**Homo sapiens SRD5A3 – Polyprenal reductase**

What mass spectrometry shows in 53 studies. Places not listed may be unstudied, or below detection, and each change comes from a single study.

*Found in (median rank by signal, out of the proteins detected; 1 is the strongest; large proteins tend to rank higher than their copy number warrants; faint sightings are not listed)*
  OV231 cells: no. 1300 of 7200 (1 study)
  Merkel cell carcinoma xenograft tumor (Homo sapiens with Mus musculus): no. 2400 of 11000 (1 study)
  iPSC-derived macrophages: no. 2400 of 9100 (1 study)
  NCI-H1975 cells: no. 2600 of 7900 (1 study)
  soleus muscle: no. 2200 of 5800 (1 study)
  SK-MEL-2 cells: no. 2600 of 8000 (1 study)
  CD4+ T cells: no. 2700 of 7700 (1 study)
  A673 cells: no. 2600 of 6300 (1 study)
  SK-MEL-147 cells: no. 3300 of 8000 (1 study)
  IMR-90 cells: no. 3500 of 7500 (1 study)
  hepatocytes: no. 3000 of 5100 (1 study)
  Kasumi-1 cells: no. 2800 of 4500 (1 study)
  K562 cells: no. 3700 of 7400 (2 studies, 2500 to 4800)
  MIA PaCa-2 cells: no. 4100 of 8600 (1 study)
  PEO1 cells: no. 3500 of 6300 (1 study)
  Jurkat cells: no. 3900 of 7500 (3 studies, 1700 to 4200)
  H441 cells: no. 4300 of 7600 (3 studies, 1300 to 4900)
  valve interstitial cells: no. 4300 of 7600 (1 study)
  MCF-7 cells: no. 4300 of 7600 (4 studies, 2400 to 5800)
  OV81.2 cells: no. 4300 of 7200 (1 study)
  liver sinusoidal endothelial cells: no. 4200 of 6800 (1 study)
  LPS141 cells: no. 4600 of 8200 (1 study)
  DAOY cells: no. 4300 of 7000 (1 study)
  A431 cells: no. 4500 of 7900 (1 study)
  monocyte-derived macrophages: no. 3900 of 5700 (1 study)
  organotypic epidermis: no. 4300 of 6700 (1 study)
  LNCaP cells: no. 4100 of 6000 (1 study)
  jejunal enteroids: no. 4400 of 6700 (1 study)
  jejunal enterocytes: no. 4300 of 6200 (1 study)
  OVCAR-3 cells: no. 4700 of 7300 (1 study)
  hepatic stellate cells: no. 4400 of 6400 (1 study)
  SNU-C5 cells: no. 5000 of 8000 (1 study)
  SNU-C5 cells (Homo sapiens with Escherichia coli): no. 5300 of 9100 (1 study)
  HAP1 cells: no. 4800 of 7100 (1 study)
  LS180 cells: no. 5900 of 11000 (1 study)
  MV4-11 cells: no. 4900 of 7400 (1 study)
  prostate cancer cells: no. 5700 of 9600 (1 study)
  22Rv1 cells: no. 5000 of 7300 (1 study)
  urothelial cells: no. 5100 of 7500 (1 study)
  NCI-H929 cells: no. 5400 of 8500 (1 study)
  blood outgrowth endothelial cells: no. 5800 of 8300 (1 study)
  mobilized peripheral blood CD34+ cells: no. 5800 of 8300 (1 study)
  SK-MEL-28 cells: no. 7200 of 11000 (1 study)

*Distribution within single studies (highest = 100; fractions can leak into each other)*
  Jurkat cells 100, MCF7 cells 68, NCI-H1975 cells 57, K562 cells 56, down to SK-MEL-147 cells 37

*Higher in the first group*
  human 22Rv1 prostate cancer cells vs human RWPE-1 benign prostate epithelial cells; 22Rv1 prostate cancer cells vs benign RWPE-1 cells, both in MEM: 1.9x (n=3)
  human bone marrow-derived mesenchymal stromal cells expanded in culture; adipogenic differentiation (14 days) vs undifferentiated: quantified only in Adipocytes (n=5)
  cultured human cells (FamB set); Torin plus CK2 inhibitor vs Torin alone: 1.4x (n=4)
  human induced pluripotent stem cells 201B7 vs human dermal fibroblasts HDF1388 in culture; iPSC 201B7 vs parental dermal fibroblasts: 4.6x (n=3)
  human K562 chronic myeloid leukemia cells and their imatinib-resistant derivative ImR; imatinib vs untreated in K562: 1.4x (n=4)
  human LNCaP prostate cancer cells vs human RWPE-1 benign prostate epithelial cells; LNCaP prostate cancer cells vs benign RWPE-1 cells, both in MEM: 2.6x (n=3)
  human OCI-Ly18 diffuse large B cell lymphoma cells; DOT1L inhibitor plus EZH2 inhibitor vs DMSO: 1.5x (n=4)
  human PaTu-8988T pancreatic cancer cells; 5 uM brequinar (24 h) vs DMSO: 1.3x (n=3)
  human PC3 prostate cancer cells vs human RWPE-1 benign prostate epithelial cells; PC3 prostate cancer cells vs benign RWPE-1 cells, both in MEM: 3.5x (n=3)
  in vitro differentiated human SGBS adipocytes; rosiglitazone vs DMSO (8 days): 1.7x (n=3)
  human SK-MEL-2 melanoma cells; CDS2 knockout vs control sgRNA: 1.6x (n=4)
  human naive pluripotent stem cells differentiated in 2D culture toward trophectoderm; 2% DMSO vs N2B27 medium without DMSO: 2.3x

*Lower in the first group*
  human Calu-3 cells; SARS-CoV-2 infection (24 h) vs mock: 1.4x (n=3)
  human HCC827 lung adenocarcinoma cells; gefitinib-resistant HCC827/GR vs parental HCC827: 2.2x (n=3)
  human HCT116 colorectal cancer cells; BRG1 knockout after 8 months vs early time point: 3.2x (n=2)
  human HCT116 cells with auxin-inducible degron-tagged UPF1; auxin-induced UPF1 depletion (6 h) vs DMSO: 1.5x (n=4)
  human HCT116 cells with auxin-inducible degron-tagged UPF1; auxin-induced UPF1 depletion (18 h) vs DMSO: 1.6x (n=5)
  H9 human embryonic stem cells differentiating into induced neurons by NGN2 induction; day 10 vs day 0 of neuronal differentiation: 1.8x (n=2)
  H9 human embryonic stem cells differentiating into induced neurons by NGN2 induction; day 12 vs day 0 of neuronal differentiation: 1.8x (n=2)
  human jejunal enteroids derived from adult stem cells; apical-out suspension culture vs Matrigel culture, both in differentiation medium for 6 days: 4.7x (n=4)
  early-stage non-small cell lung cancer tumours; large cell neuroendocrine carcinoma vs adenocarcinoma: 1.4x (n=10)
  human MCF7 breast cancer cells; long-term estrogen-deprived (LTED) vs parental, both serum-starved and unstimulated: quantified only in parental 0 min (n=3)
  in vitro differentiated human SGBS adipocytes; 10 µM TBBPA vs DMSO (8 days): 1.7x (n=4)
  human U251 glioblastoma cells under continuous temozolomide treatment; temozolomide for 6 days vs untreated: 3x (n=5)
  human UM-Chor1 chordoma cells expressing Cas9; TBXT-inhibiting DARPin D4 vs control DARPin E3_5, both with non-targeting sgRNA: 1.9x (n=3)
  human UM-Chor1 chordoma cells expressing Cas9; TBXT-inhibiting DARPin D4 vs control DARPin E3_5, both with IGFBP3 knockout: 2.5x (n=3)

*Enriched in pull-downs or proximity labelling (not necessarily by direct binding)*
  anti-Cav-1 pull-downs from human XG-21 myeloma cells vs anti-IgG isotype control pull-downs from human XG-21 myeloma cells; Cav-1 pull-down vs IgG isotype control pull-down: quantified only in Cav-1 IP (n=5)

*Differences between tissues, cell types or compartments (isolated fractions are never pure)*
  Homo sapiens; hiPS cells vs HEK293 cells, both carrying inducible KRAB-dCas9: quantified only in inducible CRISPRi hiPSC (n=3)